# Os02g0229400, Os02g0229400 protein in Oryza sativa

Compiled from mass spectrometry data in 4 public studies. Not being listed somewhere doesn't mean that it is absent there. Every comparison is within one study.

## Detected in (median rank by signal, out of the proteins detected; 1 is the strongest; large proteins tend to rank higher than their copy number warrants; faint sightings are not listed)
- shoot (Oryza sativa with Rhizoctonia solani)	rank 2300 of 4300 (1 study)
- leaf	rank 3200 of 7800 (3 studies, 3000 to 5100)
- shoot	rank 2600 of 4300 (1 study)

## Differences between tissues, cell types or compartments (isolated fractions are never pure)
- Oryza sativa | seed vs leaf | 2.1x lower (n=3)